== Chlamydomonas reinhardtii Uncharacterized protein (CHLRE_02g143550v5) ==

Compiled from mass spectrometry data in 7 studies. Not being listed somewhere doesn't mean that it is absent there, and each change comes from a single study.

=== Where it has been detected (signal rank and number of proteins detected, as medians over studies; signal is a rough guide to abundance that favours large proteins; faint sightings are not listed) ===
cultured cells [no. 1600 of 2700 (7 studies, 830 to 3800)]

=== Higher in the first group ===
very low CO2 (24 h) vs high CO2, in wild type — Chlamydomonas reinhardtii CC-4349 cells grown photoautotrophically — 3.9-fold (n=6)
very low CO2 (24 h) vs high CO2, in CP12 deletion mutant — Chlamydomonas reinhardtii CC-4349 cells grown photoautotrophically — 3.5-fold (n=6)